# Akkermansia muciniphila rplV Large ribosomal subunit protein uL22

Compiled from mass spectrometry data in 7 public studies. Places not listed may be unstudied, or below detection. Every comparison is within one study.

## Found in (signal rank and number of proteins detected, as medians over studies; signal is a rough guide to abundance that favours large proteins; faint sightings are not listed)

cultured cells  no. 150 of 1400 (5 studies, 38 to 500)
feces (Mus musculus with Bacteroides caecimuris with Akkermansia muciniphila)  no. 1700 of 3900 (1 study)

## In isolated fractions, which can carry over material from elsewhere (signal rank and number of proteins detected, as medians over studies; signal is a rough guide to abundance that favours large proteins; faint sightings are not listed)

cultured cells, extracellular vesicles  no. 220 of 1400 (2 studies, 45 to 400)

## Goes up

feces of gnotobiotic mice colonized with Bacteroides caecimuris | added Akkermansia muciniphila vs Bacteroides caecimuris alone, in control mice | quantified only in wild type, +Akkermansia (n=6)

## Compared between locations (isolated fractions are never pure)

secreted fractions of Akkermansia muciniphila culture medium | extracellular vesicles vs EV-free supernatant | 4.8x higher (n=3)